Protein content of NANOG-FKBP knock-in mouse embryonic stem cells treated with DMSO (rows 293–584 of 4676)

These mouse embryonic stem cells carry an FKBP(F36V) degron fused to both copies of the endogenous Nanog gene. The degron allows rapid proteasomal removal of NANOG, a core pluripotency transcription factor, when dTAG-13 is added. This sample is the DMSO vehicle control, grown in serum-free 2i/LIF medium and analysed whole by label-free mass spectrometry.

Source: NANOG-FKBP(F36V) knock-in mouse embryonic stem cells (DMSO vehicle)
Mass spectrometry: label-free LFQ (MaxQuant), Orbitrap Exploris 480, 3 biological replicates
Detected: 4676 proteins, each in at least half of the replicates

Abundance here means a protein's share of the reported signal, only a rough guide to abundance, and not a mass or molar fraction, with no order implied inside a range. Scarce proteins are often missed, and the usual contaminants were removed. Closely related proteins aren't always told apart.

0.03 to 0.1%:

| gene | accession | description |
| --- | --- | --- |
| Aars1 | Q8BGQ7 | Alanine--tRNA ligase, cytoplasmic |
| Abce1 | P61222 | ATP-binding cassette sub-family E member 1 |
| Acadm | P45952 | Medium-chain specific acyl-CoA dehydrogenase, mitochondrial |
| Acat2 | Q8CAY6 | Acetyl-CoA acetyltransferase, cytosolic |
| Acly | Q91V92 | ATP-citrate synthase |
| Aco2 | Q99KI0 | Aconitate hydratase, mitochondrial |
| Acp1 | Q9D358 | Low molecular weight phosphotyrosine protein phosphatase |
| Afg2a | Q3UMC0 | ATPase family gene 2 protein homolog A |
| Ahsa1 | Q8BK64 | Activator of 90 kDa heat shock protein ATPase homolog 1 |
| Akap12 | Q9WTQ5 | A-kinase anchor protein 12 |
| Akr1b1 | P45376 | Aldo-keto reductase family 1 member B1 |
| Aldh2 | P47738 | Aldehyde dehydrogenase, mitochondrial |
| Alpl | P09242 | Alkaline phosphatase, tissue-nonspecific isozyme |
| Amt | Q8CFA2 | Aminomethyltransferase, mitochondrial |
| Anp32b | Q9EST5 | Acidic leucine-rich nuclear phosphoprotein 32 family member B |
| Apex1 | P28352 | DNA repair nuclease/redox regulator APEX1 |
| Apmap | Q9D7N9 | Adipocyte plasma membrane-associated protein |
| Arf1/Arf3 | P84078 | ADP-ribosylation factor 1 |
| Arglu1 | Q3UL36 | Arginine and glutamate-rich protein 1 |
| Arid1b | E9Q4N7 | AT-rich interactive domain-containing protein 1B |
| Ass1 | P16460 | Argininosuccinate synthase |
| Atp1a1 | Q8VDN2 | Sodium/potassium-transporting ATPase subunit alpha-1 |
| Atp1b1 | P14094 | Sodium/potassium-transporting ATPase subunit beta-1 |
| Atp5f1c | Q91VR2 | ATP synthase F(1) complex subunit gamma, mitochondrial |
| Atp5f1d | Q9D3D9 | ATP synthase F(1) complex subunit delta, mitochondrial |
| Atp5f1e | P56382 | ATP synthase F(1) complex subunit epsilon, mitochondrial |
| Atp5if1 | O35143 | ATPase inhibitor, mitochondrial |
| Atp5me | Q06185 | ATP synthase F(0) complex subunit e, mitochondrial |
| Atp5pb | Q9CQQ7 | ATP synthase peripheral stalk subunit b, mitochondrial |
| Atp5po | Q9DB20 | ATP synthase peripheral stalk subunit OSCP, mitochondrial |
| Bag3 | Q9JLV1 | BAG family molecular chaperone regulator 3 |
| Bcap31 | Q61335 | B-cell receptor-associated protein 31 |
| Bsg | P18572 | Basigin |
| Bub3 | Q9WVA3 | Mitotic checkpoint protein BUB3 |
| Bzw1 | Q9CQC6 | eIF5-mimic protein 2 |
| Cacybp | Q9CXW3 | Calcyclin-binding protein |
| Calu | O35887 | Calumenin |
| Canx | P35564 | Calnexin |
| Cap1 | P40124 | Adenylyl cyclase-associated protein 1 |
| Caprin1 | Q60865 | Caprin-1 |
| Capzb | P47757 | F-actin-capping protein subunit beta |
| Cbx5 | Q61686 | Chromobox protein homolog 5 |
| Cd9 | P40240 | CD9 antigen |
| Cdc42 | P60766 | Cell division control protein 42 homolog |
| Cdk12 | Q14AX6 | Cyclin-dependent kinase 12 |
| Cdv3 | Q4VAA2 | Protein CDV3 |
| Cfdp1 | O88271 | Craniofacial development protein 1 |
| Chtop | Q9CY57 | Chromatin target of PRMT1 protein |
| Clic4 | Q9QYB1 | Chloride intracellular channel protein 4 |
| Cnbp | P53996 | CCHC-type zinc finger nucleic acid binding protein |
| Cnn3 | Q9DAW9 | Calponin-3 |
| Colgalt1 | Q8K297 | Procollagen galactosyltransferase 1 |
| Cox5a | P12787 | Cytochrome c oxidase subunit 5A, mitochondrial |
| Cs | Q9CZU6 | Citrate synthase, mitochondrial |
| Cse1l | Q9ERK4 | Exportin-2 |
| Csnk2a1 | Q60737 | Casein kinase II subunit alpha |
| Cstb | Q62426 | Cystatin-B |
| Ctbp2 | P56546 | C-terminal-binding protein 2 |
| Ctnna1 | P26231 | Catenin alpha-1 |
| Dbi | P31786 | Acyl-CoA-binding protein |
| Ddt | O35215 | D-dopachrome decarboxylase |
| Ddx17 | Q501J6 | Probable ATP-dependent RNA helicase DDX17 |
| Ddx21 | Q9JIK5 | Nucleolar RNA helicase 2 |
| Ddx39b | Q9Z1N5 | Spliceosome RNA helicase Ddx39b |
| Ddx3y | Q62095 | ATP-dependent RNA helicase DDX3Y |
| Dhx9 | O70133 | ATP-dependent RNA helicase A |
| Dkc1 | Q9ESX5 | H/ACA ribonucleoprotein complex subunit DKC1 |
| Dnaja1 | P63037 | DnaJ homolog subfamily A member 1 |
| Dnajc8 | Q6NZB0 | DnaJ homolog subfamily C member 8 |
| Dync1h1 | Q9JHU4 | Cytoplasmic dynein 1 heavy chain 1 |
| Dynll1 | P63168 | Dynein light chain 1, cytoplasmic |
| Ech1 | O35459 | Delta(3,5)-Delta(2,4)-dienoyl-CoA isomerase, mitochondrial |
| Edf1 | Q9JMG1 | Endothelial differentiation-related factor 1 |
| Eftud2 | O08810 | 116 kDa U5 small nuclear ribonucleoprotein component |
| Eif1ax | Q8BMJ3 | Eukaryotic translation initiation factor 1A, X-chromosomal |
| Eif2s1 | Q6ZWX6 | Eukaryotic translation initiation factor 2 subunit 1 |
| Eif3a | P23116 | Eukaryotic translation initiation factor 3 subunit A |
| Eif3b | Q8JZQ9 | Eukaryotic translation initiation factor 3 subunit B |
| Eif3c | Q8R1B4 | Eukaryotic translation initiation factor 3 subunit C |
| Eif3d | O70194 | Eukaryotic translation initiation factor 3 subunit D |
| Eif3f | Q9DCH4 | Eukaryotic translation initiation factor 3 subunit F |
| Eif3g | Q9Z1D1 | Eukaryotic translation initiation factor 3 subunit G |
| Eif3h | Q91WK2 | Eukaryotic translation initiation factor 3 subunit H |
| Eif3i | Q9QZD9 | Eukaryotic translation initiation factor 3 subunit I |
| Eif3k | Q9DBZ5 | Eukaryotic translation initiation factor 3 subunit K |
| Eif3l | Q8QZY1 | Eukaryotic translation initiation factor 3 subunit L |
| Eif4a3 | Q91VC3 | Eukaryotic initiation factor 4A-III |
| Eif4b | Q8BGD9 | Eukaryotic translation initiation factor 4B |
| Eif4e | P63073 | Eukaryotic translation initiation factor 4E |
| Eif4h | Q9WUK2 | Eukaryotic translation initiation factor 4H |
| Eif5b | Q05D44 | Eukaryotic translation initiation factor 5B |
| Elavl1 | P70372 | ELAV-like protein 1 |
| Eloc | P83940 | Elongin-C |
| Eprs1 | Q8CGC7 | Bifunctional glutamate/proline--tRNA ligase |
| Erh | P84089 | Enhancer of rudimentary homolog |
| Etfa | Q99LC5 | Electron transfer flavoprotein subunit alpha, mitochondrial |
| Ewsr1 | Q61545 | RNA-binding protein EWS |
| Fabp3 | P11404 | Fatty acid-binding protein, heart |
| Fasn | P19096 | Fatty acid synthase |
| Fau | P62862 | Ubiquitin-like FUBI-ribosomal protein eS30 fusion protein |
| Fdft1 | P53798 | Squalene synthase |
| Fdps | Q920E5 | Farnesyl pyrophosphate synthase |
| Fen1 | P39749 | Flap endonuclease 1 |
| Fkbp1a | P26883 | Peptidyl-prolyl cis-trans isomerase FKBP1A |
| Fubp1 | Q91WJ8 | Far upstream element-binding protein 1 |
| Fxr1 | Q61584 | RNA-binding protein FXR1 |
| G3bp2 | P97379 | Ras GTPase-activating protein-binding protein 2 |
| Ganab | Q8BHN3 | Neutral alpha-glucosidase AB |
| Gart | Q64737 | Trifunctional purine biosynthetic protein adenosine-3 |
| Get3 | O54984 | ATPase GET3 |
| Glo1 | Q9CPU0 | Lactoylglutathione lyase |
| Glud1 | P26443 | Glutamate dehydrogenase 1, mitochondrial |
| Gnb1 | P62874 | Guanine nucleotide-binding protein G(I)/G(S)/G(T) subunit beta-1 |
| Got1 | P05201 | Aspartate aminotransferase, cytoplasmic |
| Gpam | Q61586 | Glycerol-3-phosphate acyltransferase 1, mitochondrial |
| Grpel1 | Q99LP6 | GrpE protein homolog 1, mitochondrial |
| Gspt1 | Q8R050 | Eukaryotic peptide chain release factor GTP-binding subunit ERF3A |
| Gsr | P47791 | Glutathione reductase, mitochondrial |
| Hadh | Q61425 | Hydroxyacyl-coenzyme A dehydrogenase, mitochondrial |
| Hat1 | Q8BY71 | Histone acetyltransferase type B catalytic subunit |
| Hdac1 | O09106 | Histone deacetylase 1 |
| Hdgf | P51859 | Hepatoma-derived growth factor |
| Hk2 | O08528 | Hexokinase-2 |
| Hmgn1 | P18608 | Non-histone chromosomal protein HMG-14 |
| Hnrnpa0 | Q9CX86 | Heterogeneous nuclear ribonucleoprotein A0 |
| Hnrnph1 | O35737 | Heterogeneous nuclear ribonucleoprotein H |
| Hsph1 | Q61699 | Heat shock protein 105 kDa |
| Hypk | Q9CR41 | Huntingtin-interacting protein K |
| Iars1 | Q8BU30 | Isoleucine--tRNA ligase, cytoplasmic |
| Idh1 | O88844 | Isocitrate dehydrogenase [NADP] cytoplasmic |
| Idh3a | Q9D6R2 | Isocitrate dehydrogenase [NAD] subunit alpha, mitochondrial |
| Igf2r | Q07113 | Cation-independent mannose-6-phosphate receptor |
| Ilf3 | Q9Z1X4 | Interleukin enhancer-binding factor 3 |
| Immt | Q8CAQ8 | MICOS complex subunit Mic60 |
| Ipo5 | Q8BKC5 | Importin-5 |
| Kars1 | Q99MN1 | Lysine--tRNA ligase |
| Kdm3a | Q6PCM1 | Lysine-specific demethylase 3A |
| Kdm6b | Q5NCY0 | Lysine-specific demethylase 6B |
| Khdrbs1 | Q60749 | KH domain-containing, RNA-binding, signal transduction-associated protein 1 |
| L1td1 | Q587J6 | LINE-1 type transposase domain-containing protein 1 |
| Lactb2 | Q99KR3 | Endoribonuclease LACTB2 |
| Lasp1 | Q61792 | LIM and SH3 domain protein 1 |
| Lbr | Q3U9G9 | Delta(14)-sterol reductase LBR |
| Lima1 | Q9ERG0 | LIM domain and actin-binding protein 1 |
| Lrrc59 | Q922Q8 | Leucine-rich repeat-containing protein 59 |
| Macroh2a1 | Q9QZQ8 | Core histone macro-H2A.1 |
| Mapre1 | Q61166 | Microtubule-associated protein RP/EB family member 1 |
| Marcks | P26645 | Myristoylated alanine-rich C-kinase substrate |
| Marcksl1 | P28667 | MARCKS-related protein |
| Mat2a | Q3THS6 | S-adenosylmethionine synthase isoform type-2 |
| Matr3 | Q8K310 | Matrin-3 |
| Mcm3 | P25206 | DNA replication licensing factor MCM3 |
| Mcm4 | P49717 | DNA replication licensing factor MCM4 |
| Mcm5 | P49718 | DNA replication licensing factor MCM5 |
| Mcm6 | P97311 | DNA replication licensing factor MCM6 |
| Mif | P34884 | Macrophage migration inhibitory factor |
| Mrps16 | Q9CPX7 | Small ribosomal subunit protein bS16m |
| Msh2 | P43247 | DNA mismatch repair protein Msh2 |
| Msh6 | P54276 | DNA mismatch repair protein Msh6 |
| Msn | P26041 | Moesin |
| Mt1 | P02802 | Metallothionein-1 |
| Mtch2 | Q791V5 | Mitochondrial carrier homolog 2 |
| Mthfd1 | Q922D8 | C-1-tetrahydrofolate synthase, cytoplasmic |
| Myl6 | Q60605 | Myosin light polypeptide 6 |
| Myo6 | Q64331 | Unconventional myosin-VI |
| Naa50 | Q6PGB6 | N-alpha-acetyltransferase 50 |
| Nars1 | Q8BP47 | Asparagine--tRNA ligase, cytoplasmic |
| Ncbp1 | Q3UYV9 | Nuclear cap-binding protein subunit 1 |
| Nedd4 | P46935 | E3 ubiquitin-protein ligase NEDD4 |
| Nono | Q99K48 | Non-POU domain-containing octamer-binding protein |
| Nop2 | Q922K7 | 28S rRNA (cytosine-C(5))-methyltransferase |
| Nop58 | Q6DFW4 | Nucleolar protein 58 |
| Npepps | Q11011 | Puromycin-sensitive aminopeptidase |
| Nsfl1c | Q9CZ44 | NSFL1 cofactor p47 |
| Nucks1 | Q80XU3 | Nuclear ubiquitous casein and cyclin-dependent kinase substrate 1 |
| Nudc | O35685 | Nuclear migration protein nudC |
| Nutf2 | P61971 | Nuclear transport factor 2 |
| Pdha1 | P35486 | Pyruvate dehydrogenase E1 component subunit alpha, somatic form, mitochondrial |
| Pdhb | Q9D051 | Pyruvate dehydrogenase E1 component subunit beta, mitochondrial |
| Pdia4 | P08003 | Protein disulfide-isomerase A4 |
| Pdia6 | Q922R8 | Protein disulfide-isomerase A6 |
| Pgd | Q9DCD0 | 6-phosphogluconate dehydrogenase, decarboxylating |
| Phgdh | Q61753 | D-3-phosphoglycerate dehydrogenase |
| Plekhh1 | Q80TI1 | Pleckstrin homology domain-containing family H member 1 |
| Ppa1 | Q9D819 | Inorganic pyrophosphatase |
| Ppib | P24369 | Peptidyl-prolyl cis-trans isomerase B |
| Ppid | Q9CR16 | Peptidyl-prolyl cis-trans isomerase D |
| Ppil1 | Q9D0W5 | Peptidyl-prolyl cis-trans isomerase-like 1 |
| Ppp2cb | P62715 | Serine/threonine-protein phosphatase 2A catalytic subunit beta isoform |
| Prep | Q9QUR6 | Prolyl endopeptidase |
| Prmt1 | Q9JIF0 | Protein arginine N-methyltransferase 1 |
| Prpf19 | Q99KP6 | Pre-mRNA-processing factor 19 |
| Prps1 | Q9D7G0 | Ribose-phosphate pyrophosphokinase 1 |
| Psip1 | Q99JF8 | PC4 and SFRS1-interacting protein |
| Psma1 | Q9R1P4 | Proteasome subunit alpha type-1 |
| Psma3 | O70435 | Proteasome subunit alpha type-3 |
| Psma4 | Q9R1P0 | Proteasome subunit alpha type-4 |
| Psma6 | Q9QUM9 | Proteasome subunit alpha type-6 |
| Psma7 | Q9Z2U0 | Proteasome subunit alpha type-7 |
| Psmb1 | O09061 | Proteasome subunit beta type-1 |
| Psmb2 | Q9R1P3 | Proteasome subunit beta type-2 |
| Psmb4 | P99026 | Proteasome subunit beta type-4 |
| Psmb5 | O55234 | Proteasome subunit beta type-5 |
| Psmb6 | Q60692 | Proteasome subunit beta type-6 |
| Psmb7 | P70195 | Proteasome subunit beta type-7 |
| Psmc1 | P62192 | 26S proteasome regulatory subunit 4 |
| Psmc3 | O88685 | 26S proteasome regulatory subunit 6A |
| Psmc4 | P54775 | 26S proteasome regulatory subunit 6B |
| Psmc5 | P62196 | 26S proteasome regulatory subunit 8 |
| Psmc6 | P62334 | 26S proteasome regulatory subunit 10B |
| Psmd1 | Q3TXS7 | 26S proteasome non-ATPase regulatory subunit 1 |
| Psmd11 | Q8BG32 | 26S proteasome non-ATPase regulatory subunit 11 |
| Psmd12 | Q9D8W5 | 26S proteasome non-ATPase regulatory subunit 12 |
| Psmd13 | Q9WVJ2 | 26S proteasome non-ATPase regulatory subunit 13 |
| Psmd4 | O35226 | 26S proteasome non-ATPase regulatory subunit 4 |
| Psmd6 | Q99JI4 | 26S proteasome non-ATPase regulatory subunit 6 |
| Ptbp1 | P17225 | Polypyrimidine tract-binding protein 1 |
| Ptms | Q9D0J8 | Parathymosin |
| Ptprz1 | B9EKR1 | Receptor-type tyrosine-protein phosphatase zeta |
| Rab1a | P62821 | Ras-related protein Rab-1A |
| Rabep1 | O35551 | Rab GTPase-binding effector protein 1 |
| Rad23b | P54728 | UV excision repair protein RAD23 homolog B |
| Rap1b | Q99JI6 | Ras-related protein Rap-1b |
| Rbbp4 | Q60972 | Histone-binding protein RBBP4 |
| Rbbp7 | Q60973 | Histone-binding protein RBBP7 |
| Rbm14 | Q8C2Q3 | RNA-binding protein 14 |
| Rbm8a | Q9CWZ3 | RNA-binding protein 8A |
| Rhoa | Q9QUI0 | Transforming protein RhoA |
| Rpl22l1 | Q9D7S7 | Ribosomal protein eL22-like 1 |
| Rpl37 | Q9D823 | Large ribosomal subunit protein eL37 |
| Rpl37a | P61514 | Large ribosomal subunit protein eL43 |
| Rpn1 | Q91YQ5 | Dolichyl-diphosphooligosaccharide--protein glycosyltransferase subunit 1 |
| Rps27l | Q6ZWY3 | Small ribosomal subunit protein eS27-like |
| Rrm1 | P07742 | Ribonucleoside-diphosphate reductase large subunit |
| Rsl1d1 | Q8BVY0 | Ribosomal L1 domain-containing protein 1 |
| Rtn4 | Q99P72 | Reticulon-4 |
| Sae1 | Q9R1T2 | SUMO-activating enzyme subunit 1 |
| Sarnp | Q9D1J3 | SAP domain-containing ribonucleoprotein |
| Sdha | Q8K2B3 | Succinate dehydrogenase [ubiquinone] flavoprotein subunit, mitochondrial |
| Sec61b | Q9CQS8 | Protein transport protein Sec61 subunit beta |
| Septin11 | Q8C1B7 | Septin-11 |
| Sf3a3 | Q9D554 | Splicing factor 3A subunit 3 |
| Skp1 | Q9WTX5 | S-phase kinase-associated protein 1 |
| Slc25a1 | Q8JZU2 | Tricarboxylate transport protein, mitochondrial |
| Slc25a4 | P48962 | ADP/ATP translocase 1 |
| Slc2a3 | P32037 | Solute carrier family 2, facilitated glucose transporter member 3 |
| Slc3a2 | P10852 | Amino acid transporter heavy chain SLC3A2 |
| Smarca5 | Q91ZW3 | SWI/SNF-related matrix-associated actin-dependent regulator of chromatin subfamily A member 5 |
| Smc2 | Q8CG48 | Structural maintenance of chromosomes protein 2 |
| Snrnp70 | Q62376 | U1 small nuclear ribonucleoprotein 70 kDa |
| Snrpa | Q62189 | U1 small nuclear ribonucleoprotein A |
| Snrpb/Snrpn | P27048 | Small nuclear ribonucleoprotein-associated protein B |
| Snrpd1 | P62315 | Small nuclear ribonucleoprotein Sm D1 |
| Snrpd3 | P62320 | Small nuclear ribonucleoprotein Sm D3 |
| Snrpf | P62307 | Small nuclear ribonucleoprotein F |
| Snu13 | Q9D0T1 | NHP2-like protein 1 |
| Snx3 | O70492 | Sorting nexin-3 |
| Sod2 | P09671 | Superoxide dismutase [Mn], mitochondrial |
| Sptan1 | P16546 | Spectrin alpha chain, non-erythrocytic 1 |
| Sptbn1 | Q62261 | Spectrin beta chain, non-erythrocytic 1 |
| Srsf1 | Q6PDM2 | Serine/arginine-rich splicing factor 1 |
| Srsf3 | P84104 | Serine/arginine-rich splicing factor 3 |
| Srsf7 | Q8BL97 | Serine/arginine-rich splicing factor 7 |
| Ssb | P32067 | Lupus La protein homolog |
| St13 | Q99L47 | Hsc70-interacting protein |
| Sugt1 | Q9CX34 | Protein SGT1 homolog |
| Sumo1 | P63166 | Small ubiquitin-related modifier 1 |
| Supt16h | Q920B9 | FACT complex subunit SPT16 |
| Syncrip | Q7TMK9 | Heterogeneous nuclear ribonucleoprotein Q |
| Tagln2 | Q9WVA4 | Transgelin-2 |
| Tars1 | Q9D0R2 | Threonine--tRNA ligase 1, cytoplasmic |
| Tcof1 | O08784 | Treacle protein |
| Tma7 | Q8K003 | Translation machinery-associated protein 7 |
| Tpr | F6ZDS4 | Nucleoprotein TPR |
| Trap1 | Q9CQN1 | Heat shock protein 75 kDa, mitochondrial |
| Tufm | Q8BFR5 | Elongation factor Tu, mitochondrial |
| U2af1 | Q9D883 | Splicing factor U2AF 35 kDa subunit |
| Ube2i | P63280 | SUMO-conjugating enzyme UBC9 |
| Ube2l3 | P68037 | Ubiquitin-conjugating enzyme E2 L3 |
| Ube2n | P61089 | Ubiquitin-conjugating enzyme E2 N |
| Ube2v2 | Q9D2M8 | Ubiquitin-conjugating enzyme E2 variant 2 |
| Ubr2 | Q6WKZ8 | E3 ubiquitin-protein ligase UBR2 |
| Uqcrc1 | Q9CZ13 | Cytochrome b-c1 complex subunit 1, mitochondrial |
| Uqcrc2 | Q9DB77 | Cytochrome b-c1 complex subunit 2, mitochondrial |
| Vapa | Q9WV55 | Vesicle-associated membrane protein-associated protein A |
| Vars1 | Q9Z1Q9 | Valine--tRNA ligase |
| Vcl | Q64727 | Vinculin |
| Vdac3 | Q60931 | Non-selective voltage-gated ion channel VDAC3 |
| Vps35 | Q9EQH3 | Vacuolar protein sorting-associated protein 35 |
| Xpo1 | Q6P5F9 | Exportin-1 |
| Yars1 | Q91WQ3 | Tyrosine--tRNA ligase, cytoplasmic |
| Ywhah | P68510 | 14-3-3 protein eta |